Title: SAPK3 (Serine/threonine-protein kinase SAPK3) in Oryza sativa

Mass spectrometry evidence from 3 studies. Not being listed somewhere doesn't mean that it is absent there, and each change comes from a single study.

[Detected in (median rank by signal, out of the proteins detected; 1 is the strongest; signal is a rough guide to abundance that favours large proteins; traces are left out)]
seed; #2000 of 6000 (1 study)
leaf; #2600 of 7000 (2 studies, 2400 to 2800)
seedling; #2400 of 4200 (1 study)